Title: Tc00.1047053508257.150 (Small nuclear ribonucleoprotein Sm D3) in Trypanosoma cruzi [Q4DX43]

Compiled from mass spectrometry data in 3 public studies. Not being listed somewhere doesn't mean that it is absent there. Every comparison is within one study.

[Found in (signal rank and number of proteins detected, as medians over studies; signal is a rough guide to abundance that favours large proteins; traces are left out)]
  epimastigotes | #720 of 7500 (1 study)
  amastigotes | #810 of 4700 (1 study)
  trypomastigotes | #690 of 3400 (1 study)
  cultured cells (Trypanosoma cruzi with Rattus norvegicus) | #980 of 3100 (1 study)
  cultured cells | #870 of 1900 (1 study)
  cultured cells | #1100 of 2600 (2 studies, 660 to 1500)

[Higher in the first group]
  Trypanosoma cruzi Sylvio X10 metacyclic trypomastigotes purified from culture vs Trypanosoma cruzi Sylvio X10 epimastigotes from axenic culture | metacyclic trypomastigotes vs epimastigotes | 3.3x (n=4)
  Trypanosoma cruzi Sylvio X10 amastigotes purified from infected H9-C2 cardiomyocyte cultures vs Trypanosoma cruzi Sylvio X10 epimastigotes from axenic culture | amastigotes vs epimastigotes | 6.2x (n=4)
  Trypanosoma cruzi Sylvio X10 cell culture-derived trypomastigotes from infected H9-C2 cardiomyocyte cultures vs Trypanosoma cruzi Sylvio X10 epimastigotes from axenic culture | cell-derived trypomastigotes vs epimastigotes | 2.5x (n=4)